NEK9, Protein kinase domain-containing protein, Gallus gallus

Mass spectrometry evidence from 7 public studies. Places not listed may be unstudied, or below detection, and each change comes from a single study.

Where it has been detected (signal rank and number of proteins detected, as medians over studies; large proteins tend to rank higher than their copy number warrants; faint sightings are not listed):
- skeletal muscle; rank 670 of 1000 (1 study)
- chondrogenic micromass culture; rank 1600 of 5900 (1 study)
- midbrain; rank 1700 of 5800 (1 study)
- bursa of Fabricius (Gallus gallus with Reticuloendotheliosis virus); rank 2100 of 5600 (1 study)
- DT40 cells; rank 2100 of 5100 (2 studies, 1700 to 2600)
- liver; rank 3200 of 5300 (1 study)

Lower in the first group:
- chondrogenic micromass cultures from chicken embryonic limb bud chondroprogenitor cells; day 15 vs day 1 of chondrogenic culture: 1.7x (n=3)